== Bos taurus ITFG1 Integrin alpha FG-GAP repeat containing 1 ==

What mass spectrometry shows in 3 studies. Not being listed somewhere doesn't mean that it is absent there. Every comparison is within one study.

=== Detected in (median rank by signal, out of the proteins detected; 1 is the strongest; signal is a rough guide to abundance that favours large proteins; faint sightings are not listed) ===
- anterior pituitary [no. 2600 of 3800 (1 study)]
- arcuate nucleus [no. 2800 of 4300 (1 study)]

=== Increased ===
- blastocyst vs 8-12 cell stage [pools of 4 in vivo-developed embryos from Holstein donor cows]: quantified only in blastocyst (n=4)